# Diphosphomevalonate decarboxylase (Os02g0109100), Oryza sativa

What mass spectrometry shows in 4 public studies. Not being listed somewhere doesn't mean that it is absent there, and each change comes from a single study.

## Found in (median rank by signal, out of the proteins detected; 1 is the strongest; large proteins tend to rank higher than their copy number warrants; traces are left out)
seedling | rank 1100 of 4200 (1 study)
shoot | rank 1300 of 4300 (1 study)
shoot (Oryza sativa with Rhizoctonia solani) | rank 1400 of 4300 (1 study)
leaf | rank 2600 of 8200 (2 studies, 1600 to 3700)